# yajC (Sec translocon accessory complex subunit YajC), Pseudomonas aeruginosa

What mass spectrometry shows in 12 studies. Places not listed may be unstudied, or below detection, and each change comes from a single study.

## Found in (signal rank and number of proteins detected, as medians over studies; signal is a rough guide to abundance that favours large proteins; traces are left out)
cultured cells — no. 440 of 2900 (8 studies, middle half 330 to 570)
cultured cells (Pseudomonas aeruginosa with Pseudomonas phage phiKZ) — no. 670 of 3000 (2 studies, 340 to 990)
pellicle biofilm — no. 1000 of 1800 (1 study)

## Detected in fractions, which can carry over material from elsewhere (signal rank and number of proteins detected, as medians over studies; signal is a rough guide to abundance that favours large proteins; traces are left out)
cultured cells, extracellular vesicles — no. 140 of 1800 (1 study)
cultured cells, soluble fraction — no. 300 of 2200 (1 study)

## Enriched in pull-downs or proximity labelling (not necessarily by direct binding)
heme probe IW02 vs DMSO, in probe-labelled, biotin-enriched proteins from Pseudomonas aeruginosa PAO1 cells: 2.1x (n=4)